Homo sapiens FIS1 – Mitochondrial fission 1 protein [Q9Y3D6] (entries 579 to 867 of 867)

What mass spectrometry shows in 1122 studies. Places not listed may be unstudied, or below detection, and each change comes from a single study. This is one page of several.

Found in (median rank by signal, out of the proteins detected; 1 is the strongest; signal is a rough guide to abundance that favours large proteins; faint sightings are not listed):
* bronchial epithelial cells (Homo sapiens with Severe acute respiratory syndrome coronavirus 2) [#2800 of 5400 (1 study)]
* Flp-In 293 cells [#3400 of 7700 (1 study)]
* 2102Ep cells [#2200 of 3200 (1 study)]
* entorhinal cortex [#2700 of 4800 (1 study)]
* skull [#2800 of 5100 (1 study)]
* meibomian gland carcinoma cells [#2400 of 3800 (1 study)]
* placenta barrier model [#3200 of 7000 (1 study)]
* BLM cells [#3400 of 7700 (1 study)]
* SCaBER cells [#2900 of 5400 (1 study)]
* SKM-1 cells [#3000 of 6000 (1 study)]
* HEK293 Flp-In cells [#3600 of 8400 (1 study)]
* NALM-6 cells [#3500 of 8100 (1 study)]
* SW48 cells [#2300 of 3400 (1 study)]
* SW480 and SW620 cells [#2400 of 3700 (1 study)]
* pancreatic stroma [#2900 of 5300 (1 study)]
* HFF cells infected with parasites (Toxoplasma gondii with Homo sapiens) [#2500 of 4000 (1 study)]
* mammary xenograft tumor (Homo sapiens with Mus musculus) [#3600 of 8100 (1 study)]
* CuFi-5 cells [#2400 of 3700 (1 study)]
* SKOV3-IP1 cells [#3200 of 6300 (1 study)]
* Hs 578T cells [#3000 of 5600 (2 studies, 2800 to 3200)]
* iPSC-derived neuronal cells [#3500 of 7600 (1 study)]
* NB4 cells [#2800 of 4900 (2 studies, 2600 to 3000)]
* RS4;11 cells [#3100 of 5800 (1 study)]
* RKO cells [#3200 of 6500 (6 studies, 800 to 4400)]
* CD34+ hematopoietic stem/progenitor cells [#3400 of 7000 (1 study)]
* lymphoblastoid cells [#2400 of 3600 (2 studies, 1800 to 3100)]
* trophoblast stem cells [#2900 of 5200 (2 studies, 2300 to 3600)]
* SW1990 cells [#3400 of 7000 (1 study)]
* UT-7 cells [#3100 of 5900 (1 study)]
* PL-21 cells [#3100 of 5700 (1 study)]
* lymphoma cell lines [#3900 of 9100 (1 study)]
* SIG-M5 cells [#3100 of 5800 (1 study)]
* U937 cells [#3000 of 5400 (6 studies, 1100 to 4000)]
* tumor [#3200 of 6200 (1 study)]
* HCCLM3 cells [#3200 of 5800 (1 study)]
* MM6 cells [#3200 of 5900 (1 study)]
* EOL-1 cells [#3200 of 5900 (1 study)]
* cortical organoids [#2900 of 4800 (3 studies, 2000 to 3200)]
* Mono-Mac-6 cells [#3300 of 6000 (1 study)]
* stem cell-derived cerebral organoids [#3200 of 5600 (1 study)]
* NCI-H23 cells [#3200 of 5400 (2 studies, 1500 to 4900)]
* lentoid bodies [#4000 of 8700 (1 study)]
* Kasumi-1 cells [#3100 of 5200 (2 studies)]
* KG-1 cells [#3400 of 6000 (1 study)]
* 451Lu cells [#2700 of 4000 (1 study)]
* synovial membrane [#3600 of 7000 (1 study)]
* ovarian clear cell carcinoma cells [#3400 of 6100 (1 study)]
* embryonic stem cells [#3800 of 7200 (5 studies, 1200 to 4500)]
* THP-1 macrophages (Homo sapiens with Vaccinia virus) [#3800 of 7200 (1 study)]
* iPSC-derived cardioids [#3000 of 4600 (1 study)]
* NCI-H929 cells [#4100 of 8500 (1 study)]
* A-498 cells [#3900 of 7400 (1 study)]
* induced hepatocytes [#3500 of 5900 (1 study)]
* medulloblastoma tumor [#4200 of 8300 (1 study)]
* hippocampal graft (Homo sapiens with Mus musculus) [#4000 of 7600 (1 study)]
* A549-hACE2 cells [#3800 of 6700 (1 study)]
* CA1 region of hippocampus [#3400 of 5300 (1 study)]
* MEL202 R625G-DEG cells [#4200 of 7900 (1 study)]
* A549-hACE2 cells (Homo sapiens with Severe acute respiratory syndrome coronavirus 2) [#3900 of 6700 (1 study)]
* SET-2 cells [#3600 of 5900 (1 study)]
* HBEC3-KT cells [#3200 of 4600 (1 study)]
* EA.hy926 cells [#4200 of 7900 (2 studies, 3000 to 5400)]
* TIG-3 cells [#3900 of 6700 (1 study)]
* BT-549 cells [#3300 of 4800 (3 studies, 1400 to 4200)]
* GSC456 glioblastoma stem cells [#4000 of 7000 (1 study)]
* Panc 10.05 cells [#3600 of 5500 (1 study)]
* HFFF-TERT fibroblasts (Homo sapiens with Human betaherpesvirus 5) [#4100 of 7000 (2 studies, 3300 to 4800)]
* ML-2 cells [#3800 of 5800 (1 study)]
* pelvis bone marrow [#3700 of 5500 (1 study)]
* HFFF-TERT fibroblasts (Homo sapiens with human cytomegalovirus) [#3800 of 5800 (1 study)]
* Huh7 cells (Homo sapiens with MERS coronavirus) [#4200 of 6900 (1 study)]
* Huh7 cells (Homo sapiens with SARS coronavirus) [#4100 of 6500 (1 study)]
* MDA-MB-231-LM2 cells [#3800 of 5600 (1 study)]
* KG-1a cells [#3900 of 6000 (1 study)]
* osteoblasts [#4300 of 7100 (1 study)]
* HaCaT cells (Homo sapiens with Human alphaherpesvirus 1) [#3900 of 5800 (1 study)]
* HEL92.1.7 cells [#3900 of 5800 (1 study)]
* cervical squamous cell carcinoma cells [#4100 of 6300 (1 study)]
* 1321N1 cells [#5500 of 11000 (1 study)]
* HPAC cells [#4200 of 6100 (1 study)]
* K029A cells [#4300 of 6300 (1 study)]
* cultured breast cell line [#4500 of 6900 (1 study)]
* SU.86.86 cells [#4800 of 7900 (1 study)]
* MD55A3 cells [#4800 of 7700 (1 study)]
* midbrain organoids [#4300 of 6300 (1 study)]
* COR-L24 cells [#5100 of 8500 (1 study)]
* fibroblasts (Homo sapiens with human cytomegalovirus) [#4600 of 6600 (1 study)]
* iPSC-derived midbrain progenitor cells [#4600 of 6700 (1 study)]
* NCI-H1568 cells [#4900 of 7200 (1 study)]
* renal proximal tubular epithelial cells [#5000 of 7500 (1 study)]
* urothelial cells (Homo sapiens with BK polyomavirus) [#5000 of 7500 (1 study)]
* urothelial cells [#5000 of 7500 (1 study)]
* renal proximal tubular epithelial cells (Homo sapiens with BK polyomavirus) [#5100 of 7500 (1 study)]
* OCI-Ly1 cells [#5300 of 7900 (1 study)]
* JJN-3 cells [#5500 of 8400 (1 study)]
* RC-K8 cells [#5400 of 7800 (1 study)]
* KYSE-270 cells [#5600 of 8300 (1 study)]
* KCNR cells [#6100 of 8700 (1 study)]

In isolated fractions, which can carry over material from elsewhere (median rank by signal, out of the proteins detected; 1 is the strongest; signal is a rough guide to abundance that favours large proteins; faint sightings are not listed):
* IMR-5 cells, plasma membrane [#30 of 4500 (1 study)]
* SK-N-AS cells, plasma membrane [#70 of 4400 (1 study)]
* NB-EBC1 cells, plasma membrane [#100 of 5000 (1 study)]
* SK-N-BE(2)-C cells, plasma membrane [#110 of 4900 (1 study)]
* umbilical vein endothelial cells, mitochondria (Homo sapiens with Acinetobacter baumannii) [#160 of 2600 (1 study)]
* NLF cells, plasma membrane [#270 of 4300 (1 study)]
* HEK293T cells, mitochondria [#240 of 2900 (1 study)]
* induced pluripotent stem cells, mitochondria-enriched membranes [#260 of 3300 (1 study)]
* ARPE-19 cells, late endosomes [#270 of 2400 (1 study)]
* U2OS cells, mitochondrial membranes [#360 of 3600 (1 study)]
* NBL-S cells, plasma membrane [#470 of 4800 (1 study)]
* umbilical vein endothelial cells, mitochondria [#370 of 2900 (1 study)]
* K562 cells, mitochondria insoluble fraction [#390 of 2700 (1 study)]
* NGP cells, plasma membrane [#670 of 5500 (1 study)]
* fibroblasts, mitochondria-enriched membranes [#520 of 3100 (1 study)]
* THP-1 macrophages, lipid droplets [#400 of 1600 (1 study)]
* SHEP21N cells, membranes [#610 of 3200 (1 study)]
* U2OS cells, mitochondria-enriched membranes [#710 of 3900 (1 study)]
* liver, low-speed pellet [#700 of 3600 (1 study)]
* lung, soluble fraction [#560 of 2300 (1 study)]
* retina, RIPA buffer extract [#800 of 4600 (1 study)]
* P493-6 cells, membranes [#620 of 2700 (1 study)]
* neuroblastoma xenograft, plasma membrane [#790 of 4300 (1 study)]
* SH-SY5Y cells, plasma membrane [#820 of 4600 (1 study)]
* HAP1 cells, mitochondria [#760 of 2700 (1 study)]
* hippocampus, RIPA buffer extract [#940 of 4200 (1 study)]
* HEK293 cells, mitochondria [#1100 of 5600 (2 studies, 920 to 1300)]
* liver, microsomes [#990 of 3800 (1 study)]
* foreskin fibroblasts, cytoplasm [#1400 of 5900 (1 study)]
* brain white matter, myelin [#1200 of 4600 (1 study)]
* IMR-90 cells, soluble fraction [#1800 of 7100 (1 study)]
* iPSC-derived cardiac fibroblast matrix, decellularized extracellular matrix [#1700 of 5700 (1 study)]
* cerebral cortex, microvessels [#1800 of 6100 (1 study)]
* engineered vascular tissue, soluble extract [#2400 of 8100 (1 study)]

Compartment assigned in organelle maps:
* mitochondrial membrane [HCC827 cells, MCF7 cells, NCI-H322 cells, U251 cells]
* mitochondrion [NCI-H1568 cells, NCI-H1975 cells, NCI-H2009 cells, NCI-H727 cells]

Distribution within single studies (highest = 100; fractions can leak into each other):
* MCF7 cells 100, SK-BR-3 cells 95, HCC1569 cells 82, LCC2 cells 81, down to HCC1937 cells 32
* MCF7 cells 100, MDA-MB-157 cells 65, HCC1419 cells 46, T47D cells 44, down to HCC1143 cells 29
* SUM185PE cells 100, HCC2157 cells 95, MDA-MB-231 cells 69, HCC1937 cells 58, down to MDA-MB-453 cells 39
* cortical neurons 100, neural progenitor cells 92, induced pluripotent stem cells 41
* hepatocytes 100, liver sinusoidal endothelial cells 21, Kupffer cells 21, hepatic stellate cells 17
* HT-29 cells 100, induced pluripotent stem cells 45, RKO cells 41
* foreskin fibroblasts 100, embryoid bodies 68, embryonic stem cells 54
* ME-1 cells 100, MM1 cells 69, OCI-AML3 cells 59, MV4-11 cells 56, down to PLB-985 cells 17
* SK-MEL-3 cells 100, SH-4 cells 90, A375 cells 65, G-361 cells 59, down to RPMI-7951 cells 42
* TT cells 100, COR-L24 cells 49, SU.86.86 cells 40, KYSE-270 cells 25
* foreskin fibroblasts 100, embryonic stem cells 51, 2102Ep cells 31
* SK-N-AS cells 100, Jurkat cells 61, CAL-33 cells 58, HEK293T cells 45
* RPE1 cells 100, HEK293T cells 61, HCT116 cells 61, U2OS cells 57
* SNU-387 cells 100, SNU-182 cells 98, HuH-1 cells 49, PLC/PRF/5 cells 37, down to Hep3B cells 21
* MCF7 cells 100, NCI-H1975 cells 58, SK-MEL-2 cells 46, K562 cells 34, down to LPS141 cells 11
* PANC-1 cells 100, AsPC-1 cells 69, SW1990 cells 52, Panc 10.05 cells 39, down to HPAC cells 29
* SNU-387 cells 100, SNU-182 cells 99, HuH-1 cells 50, PLC/PRF/5 cells 37, down to PH5CM-LTb1 cells 19
* OVSAHO cells 100, KURAMOCHI cells 100, CaOV3 cells 33, IGROV1 cells 25, down to SK-OV-3 cells 7
* bone marrow reticulocytes 100
* MCF10A cells 100, BT-549 cells 57, MDA-MB-231 cells 43
* fractions of MDA-MB-231 cells: large extracellular vesicles 100, blebbisomes 86, motile vesicles 73, small extracellular vesicles 38

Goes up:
* human 22Rv1 prostate cancer cells vs human RWPE-1 benign prostate epithelial cells; 22Rv1 prostate cancer cells vs benign RWPE-1 cells, both in MEM: 1.8× (n=3)
* large extracellular vesicles isolated from blood plasma of healthy adults; 7 days storage vs immediate processing, citrate tube: quantified only in Citrate 7 d (n=3)
* human bone marrow reticulocytes vs human circulating reticulocytes isolated from peripheral blood; bone marrow (immature) reticulocytes vs circulating reticulocytes: 5.6× (n=4)
* cerebrospinal fluid from human patients; subarachnoid hemorrhage vs control: 1.7× (n=4)
* cultured human cells (FamC set); Torin vs DMSO: 1.4× (n=4)
* cultured human cells (FamB set); Torin vs DMSO: 1.4× (n=4)
* adipocytes differentiated in culture from stromal vascular fraction cells of human subcutaneous adipose tissue; rosiglitazone vs solvent control: 1.6× (n=7)
* esophageal biopsies from humans; Barrett's esophagus vs normal esophagus: 2.1× (n=5)
* nuclear fraction of primary human foreskin fibroblasts; HSV-1 RF (3 h) vs mock: 3.4× (n=3)
* human HCC827 lung adenocarcinoma cells; gefitinib-resistant HCC827/GR vs parental HCC827: 2× (n=3)
* human Flp-In T-REx HEK293 cells inducibly expressing V5-FLAG-tagged GCase or empty vector; E326K GCase overexpression vs empty vector: 1.6× (n=2)
* human Flp-In T-REx HEK293 cells inducibly expressing V5-FLAG-tagged GCase or empty vector; L444P GCase overexpression vs empty vector: 1.5× (n=2)
* human HEK293 cells; MFN2-FLAG re-expression vs MFN2 knockout: 1.7× (n=5)
* human HEK293T cells; MG132 vs DMSO in cysteine-free medium: 2.2× (n=4)
* human induced pluripotent stem cells undergoing hepatogenic differentiation; day 12 of HC3X differentiation vs day 0 undifferentiated: 2.4× (n=4)
* human induced pluripotent stem cells undergoing hepatogenic differentiation; day 20 of HC3X differentiation vs day 0 undifferentiated: 3.9× (n=4)
* human HMC3 microglial cells; narciclasine (24 h) vs DMSO: 1.6× (n=3)
* human HMC3 microglial cells; Torin2 (24 h) vs DMSO: 1.8× (n=3)
* human HT-1080 fibrosarcoma cells; miR-940 overexpression vs control pre-miR transfection: 1.8× (n=4)
* human imBMEP-A immortalized bone marrow erythroid progenitor cells; day 7 vs day 0 of differentiation: 2× (n=8)
* proliferative early-passage human IMR90 lung fibroblasts; Inflachromene (5 days) vs untreated: 2.1× (n=3)
* induced hepatocytes differentiated from human iPSCs in culture vs human induced pluripotent stem cells; induced hepatocytes vs iPSCs, both control: 1.8× (n=5)
* H9 human embryonic stem cells differentiating into induced neurons by NGN2 induction; day 8 vs day 0 of neuronal differentiation: 1.6× (n=2)
* H9 human embryonic stem cells differentiating into induced neurons by NGN2 induction; day 10 vs day 0 of neuronal differentiation: 2× (n=2)
* H9 human embryonic stem cells differentiating into induced neurons by NGN2 induction; day 12 vs day 0 of neuronal differentiation: 1.7× (n=2)
* human iPSC-derived NGN2-induced glial-free excitatory neurons (igNeurons) differentiated from iPSCs; 9 days of differentiation vs undifferentiated iPSCs: 2× (n=3)
* human iPSC-derived NGN2-induced glial-free excitatory neurons (igNeurons) differentiated from iPSCs; day 40 neurons vs undifferentiated iPSCs: 1.9× (n=3)
* human iPSC-derived cardiomyocytes; day 60 vs day 5 of maturation, wild type: 3.1× (n=3)
* human iPSC-derived cardiomyocytes; day 60 vs day 5 of maturation, cTnC D65A mutant: 7.9× (n=3)
* human iPSC-derived endothelial cells vs human induced pluripotent stem cells; iPSC-derived endothelial cells (day 21) vs undifferentiated iPSCs: 2.3× (n=3)
* human induced pluripotent stem cells differentiated into keratinocytes in culture; day 17 of differentiation vs day 0: 1.9× (n=5)
* human KOLF2.1J iPSCs differentiated into neurons in culture; day 7 of neuronal differentiation vs undifferentiated iPSCs: 1.9× (n=5)
* human KOLF2.1J iPSCs differentiated into neurons in culture; day 10 of neuronal differentiation vs undifferentiated iPSCs: 2× (n=5)
* human KOLF2.1J iPSCs differentiated into neurons in culture; day 14 of neuronal differentiation vs undifferentiated iPSCs: 1.9× (n=5)
* human KOLF2.1J iPSCs differentiated into neurons in culture; day 21 of neuronal differentiation vs undifferentiated iPSCs: 2.1× (n=5)
* human KOLF2.1J iPSCs differentiated into neurons in culture; day 28 of neuronal differentiation vs undifferentiated iPSCs: 1.6× (n=5)
* human Ff-I01 iPSCs differentiated into hepatocyte-like cells in 2D culture; day 17 of differentiation vs day 0 iPSCs: 1.7× (n=2)
* human Ff-I01 iPSCs differentiated into hepatocyte-like cells in 2D culture; day 21 of differentiation vs day 0 iPSCs: 1.5× (n=3)
* human JMSU1 bladder cancer cells; erdafitinib-resistant vs parental: 1.5× (n=3)
* NP-40-soluble proteins of human K562 cells; heat shock (1 h recovery) vs mock shock: 1.3× (n=3)
* immortalized human KM155C25 skeletal muscle satellite cells; differentiation day 3 (72 h) vs proliferating myoblasts (day -1): 1.3× (n=3)
* fresh-frozen tumour tissue from patients with liver or bile duct cancers; hepatocellular carcinoma vs intrahepatic cholangiocarcinoma on normal liver: 4.7× (n=6)
* human LM3 hepatocellular carcinoma cells; MALAT1 knockdown vs negative control: quantified only in MALAT1 knockdown (n=3)
* membrane proteins from human lung adenocarcinoma cell lines; CL1-5 cell line vs CL1-0 cell line: 1.6× (n=3)
* human MDA-MB-231 breast cancer cells; palbociclib (7 days) vs DMSO, in serum-containing medium: 1.3× (n=2)
* human MDA-MB-231 breast cancer cells; palbociclib (7 days) vs DMSO, serum-free medium for the last 24 h: 1.5× (n=3)
* human MDA-MB-231 triple-negative breast cancer cells; radioresistant vs parental (radiosensitive): 2.6× (n=3)
* human MHH-ES-1 Ewing sarcoma cells with doxycycline-inducible EWSR1-FLI1 shRNA; doxycycline-induced EWSR1-FLI1 knockdown vs untreated: 1.6× (n=3)
* human MM.1S multiple myeloma cells; E14 (1 µM, 18 h) vs DMSO: 2× (n=4)
* human MO3.13 oligodendroglial cell line; PMA (96 h) vs untreated: 2.1× (n=3)
* mitochondria isolated from COX4I1-knockout human MOLM-13 leukemia cells; wild-type COX4I1 cDNA vs empty vector: 1.5× (n=3)
* human MOLM-14 acute myeloid leukemia cells; crenolanib plus HPI-1 combination vs DMSO control: 1.3× (n=3)
* neural progenitor cells differentiated from human induced pluripotent stem cells vs human induced pluripotent stem cells; neural progenitor cells vs pluripotent stem cells: 1.8× (n=6)
* human PANC-1 pancreatic cancer cells; RMC-7977 (168 h) vs DMSO: 1.5× (n=3)
* human PaTu-8988T pancreatic cancer cells; 5 uM brequinar (24 h) vs DMSO: 1.5× (n=3)
* human PC-3 prostate cancer cells; long-term zinc treatment vs untreated: 2.7× (n=3)
* human RD-ES Ewing sarcoma cells with doxycycline-inducible EWSR1-FLI1 shRNA; doxycycline-induced EWSR1-FLI1 knockdown vs untreated: 1.5× (n=3)
* human ReNcell neural stem cells differentiated into neurons; day 18 vs day 0 of neuronal induction, 2D culture: 2.1× (n=2)
* human RPE1 cells arrested in G1 with palbociclib; palbociclib 6 days vs 2 days: 1.3× (n=3)
* human SH-SY5Y neuroblastoma cells; heterozygous USP7 knockout vs wild type, differentiated: 1.6× (n=3)
* sputum of adults and adolescents; primary ciliary dyskinesia vs cystic fibrosis before therapy: 2.1× (n=29)
* formalin-fixed paraffin-embedded testis biopsies from men with azoospermia; hypospermatogenesis vs obstructive azoospermia with normal spermatogenesis: 1.7× (n=9)
* culture supernatant of human THP-1 cells; TNF plus cycloheximide (24 h) vs before treatment: 1.6× (n=4)
* PMA-differentiated human THP-1 macrophages vs human THP-1 cells; PMA-differentiated M0 macrophages vs undifferentiated THP-1 monocytes: 3.3× (n=3)
* human U1 promonocytic cells latently infected with HIV-1; DON vs untreated: 1.3× (n=3)
* chromatin fraction of human U2OS cells; H2O2 (60 min) vs untreated: 1.5× (n=4)
* human UM-Chor1 chordoma cells expressing Cas9; TBXT-inhibiting DARPin D4 vs control DARPin E3_5, both with non-targeting sgRNA: 1.9× (n=3)
* human UM-Chor1 chordoma cells expressing Cas9; TBXT-inhibiting DARPin D4 vs control DARPin E3_5, both with IGFBP3 knockout: 1.8× (n=3)
* human WI-38 fibroblast cells; aging vs control: 1.5×

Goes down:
* human acute myeloid leukaemia cells; TGS1 knockdown vs control shRNA: 1.5× (n=3)
* primary B cells isolated from human peripheral blood and cultured; EBV infection (4 days) vs uninfected: 1.6× (n=3)
* primary B cells isolated from human peripheral blood and cultured; EBV infection (7 days) vs uninfected: 1.7× (n=3)
* primary B cells isolated from human peripheral blood and cultured; EBV infection (14 days) vs uninfected: 1.6× (n=3)
* human BT-549 breast cancer cells vs human MCF-10A breast epithelial cells; BT-549 triple-negative breast cancer cells vs non-tumorigenic MCF-10A cells: 1.7× (n=9)
* human Calu-3 lung adenocarcinoma cells; ancestral SARS-CoV-2 (7 days) vs not infected: 1.3× (n=3)
* human Calu-3 lung adenocarcinoma cells; alpha variant SARS-CoV-2 (7 days) vs not infected: 1.3× (n=3)
* human CRL-1620 brain cancer cells; Plasmax vs DMEM culture medium: 2× (n=3)
* patient-derived GNS166 glioma stem cells cultured as adherent neural stem cell cultures; 5 µM FRB44 vs untreated: 1.8× (n=4)
* patient-derived GNS166 glioma stem cells cultured as adherent neural stem cell cultures; 5 µM FRB56 vs untreated: 1.8× (n=4)
* immature hepatocytes (day 16 of differentiation) derived from human embryonic stem cells; HNF4A DNA-binding domain deletion vs wild type, at day 16: 1.8× (n=4)
* human HT-29 colorectal adenocarcinoma cells; 25 µM mitragynine (24 h) vs DMSO vehicle: 2.4× (n=5)
* human HT-29 colorectal adenocarcinoma cells; 50 µM mitragynine (24 h) vs DMSO vehicle: 1.7× (n=5)
* human iPSC-derived NGN2-induced glial-free excitatory neurons (igNeurons) differentiated from iPSCs; day 15 vs day 9 of differentiation: 1.5× (n=3)
* human induced pluripotent stem cells 201B7 vs human dermal fibroblasts HDF1388 in culture; iPSC 201B7 vs parental dermal fibroblasts: 2.3× (n=3)
* human induced pluripotent stem cells differentiated into keratinocytes in culture; passage 0 vs day 17 of differentiation: 1.6× (n=5)
* human Ff-I01 iPSCs differentiated into hepatocyte-like cells in 2D culture; day 4 of differentiation vs day 0 iPSCs: 1.8× (n=2)
* human Ff-I01 iPSCs differentiated into hepatocyte-like cells in 2D culture; day 7 of differentiation vs day 0 iPSCs: 1.9× (n=3)
* human K562 cells stably transduced with a lentiviral vector; LIN28A overexpression vs empty vector: 1.4× (n=3)
* early-stage non-small cell lung cancer tumours; large cell neuroendocrine carcinoma vs adenocarcinoma: 1.3× (n=10)
* human MCF-7 breast cancer cells FACS-sorted from 3D spheroids; co-culture with neural progenitor cells vs spheroids alone: 1.6× (n=4)
* human MDA-MB-231 breast cancer cells vs human MCF-10A breast epithelial cells; MDA-MB-231 triple-negative breast cancer cells vs non-tumorigenic MCF-10A cells: 2.3× (n=9)
* in vitro polarized macrophages derived from blood monocytes of healthy donors; M1 polarization (LPS + IFN-gamma) vs M2 polarization (IL-4 + IL-13): 1.6× (n=3)
* laser-microdissected cells from formalin-fixed prostate tissue of a patient with signet ring cell carcinoma; signet ring carcinoma cells vs non-cancerous epithelial cells: 2× (n=3)
* human induced pluripotent stem cell-derived retinal pigment epithelium monolayers; 48 h after enzymatic dissociation vs undissociated monolayer: 1.4× (n=3)
* human SW620 colorectal adenocarcinoma cells vs human SW480 colorectal adenocarcinoma cells; SW620 vs SW480 cells: 1.8× (n=3)

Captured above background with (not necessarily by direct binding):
* streptavidin pull-downs of biotinylated proteins from human A375 melanoma cells expressing TurboID-HMGB2 vs streptavidin pull-downs of biotinylated proteins from human A375 melanoma cells expressing nuclear-localized TurboID; TurboID-HMGB2 pull-down vs nuclear-localized TurboID control: 2.8× (n=3)
* pull-downs with NeutrAvidin beads from lysates of human bone marrow stromal cells; sHA1 pull-down vs biotin alone: quantified only in sHA1 (n=5)
* pull-downs with NeutrAvidin beads from lysates of human bone marrow stromal cells; heparin pull-down vs biotin alone: quantified only in heparin (n=5)
* anti-FLAG pull-downs from human HaCaT keratinocytes expressing FLAG-tagged dengue virus envelope protein; E273T envelope pull-down vs control pull-down: quantified only in HaCaT E273T (n=3)
* His-PARP10 pull-downs from human HCT116 cell lysate; PARP10 pull-down vs control pull-down: quantified only in PARP10 (n=4)
* anti-FLAG pull-downs from mitochondria of human HEK293T cells; TOMM22-FLAG pull-down vs empty vector pull-down, both after tBu-PhoX crosslinking: 18× (n=5)
* human HEK293T cells expressing EMC3-mScarlet epitope-tag constructs; ER-tag anti-HA IP vs control-tag IP: quantified only in ER IP (n=3)
* anti-His pull-downs from human HEK293T Flp-In T-REx cells after DSP cross-linking and digitonin lysis; AFG3L2-His pull-down vs cells without His-tagged bait: 2.9× (n=4)
* anti-FLAG pull-downs from human Huh7 cells expressing FLAG-tagged dengue virus envelope protein; wild-type envelope pull-down vs control pull-down: quantified only in Huh7 WT E (n=3)
* anti-FLAG pull-downs from human Huh7 cells expressing FLAG-tagged dengue virus envelope protein; E273T envelope pull-down vs control pull-down: quantified only in Huh7 E273T (n=3)
* biotin-azide Neutravidin pull-downs of photo-crosslinked probe-labelled proteins from human SJSA-1 cells; PP-2 probe (5 µM) vs null probe (20 µM): quantified only in PP-2 probe (n=4)

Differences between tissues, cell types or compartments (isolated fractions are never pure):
* Homo sapiens; embryonal carcinoma cells vs foreskin fibroblasts: 3.1× lower (n=3)
* Homo sapiens A549 cells; late vs early endosomes, infected without amphotericin B: 1.5× higher (n=3)
* extracellular vesicles isolated by density gradient from postmortem brain tissue of individuals with Alzheimer's disease; density fraction 7 (mitochondria-enriched EVs) vs fraction 4 (endo-lysosomal-enriched EVs): 1.7× higher (n=8)
* extracellular vesicles isolated by density gradient from postmortem brain tissue of individuals with Alzheimer's disease; density fraction 8 vs fraction 1: 2.8× higher (n=5)
* Homo sapiens CD4+ T cells; membrane/organelle fraction vs cytosol, resting cells: 2.6× higher (n=3)
* cortical brain tissue of healthy adult humans; isolated cerebral vessels vs bulk cortical tissue: 4× higher (n=4)
* Homo sapiens; embryonic stem cells vs foreskin fibroblasts: 2× lower (n=3)
* Homo sapiens; fibroblasts vs embryonic stem cells: 1.5× higher (n=3)
* Homo sapiens; fibroblasts vs iPSCs: 1.5× higher (n=3)
* Homo sapiens; foreskin fibroblasts vs H9 embryonic stem cells: 1.7× higher (n=3)
* Homo sapiens; foreskin fibroblasts vs HS980 embryonic stem cells: 1.8× higher (n=3)
* Homo sapiens foreskin fibroblasts; nuclear vs cytoplasmic fraction, mock-infected: 8.6× lower (n=3)
* Homo sapiens plasma membrane; HBMEC/ciB vs hCMEC/D3 plasma membrane: 1.5× lower (n=3)
* Homo sapiens HEK293F cells; nuclear fraction vs cytoplasmic fraction: 2.8× lower (n=4)
* Homo sapiens; hepatic stellate cells vs hepatocytes: 5.3× lower (n=3)
* Homo sapiens; HT-29 cells vs iPSCs: 2.2× higher (n=3)
* Homo sapiens; Huh-7 Lunet hepatoma cells vs HEK293 cells: 1.9× higher (n=4)
* Homo sapiens; HUVECs vs iPSCs: 2.3× higher (n=3)
* Homo sapiens; KURAMOCHI vs NIHOVCAR3 cells: 5× higher (n=6)
* Homo sapiens; KURAMOCHI vs CAOV3 cells: 2.8× higher (n=6)
* Homo sapiens; liver sinusoidal endothelial cells vs hepatocytes: 4.7× lower (n=3)
* Homo sapiens; MCF-7 vs HEK293 cells: 4.5× higher (n=3)
* extracellular vesicles from human MDA-MB-231 breast cancer cells; MoVes vs small EVs: 2× higher (n=3)
* Homo sapiens; stroma vs tumor epithelium: 2.1× lower (n=15)
* Homo sapiens; PC3 vs 22RV1 cells, both vehicle controls in full medium: 5.7× lower (n=2)

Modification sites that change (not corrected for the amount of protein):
* K25 acetylation (Q9Y3D6): human HAP1 cells; HDAC3 knockout with catalytically inactive HDAC3 vs wild type: 1.3× lower (n=3)
* K46 acetylation (Q9Y3D6): human HAP1 cells; HDAC3 knockout with catalytically inactive HDAC3 vs wild type: 1.9× lower (n=3)
* K64 ubiquitination (diGly remnant on lysine) (Q9Y3D6): human SH-SY5Y cells; CCNF knockout vs wild type: 2.4× higher (n=4)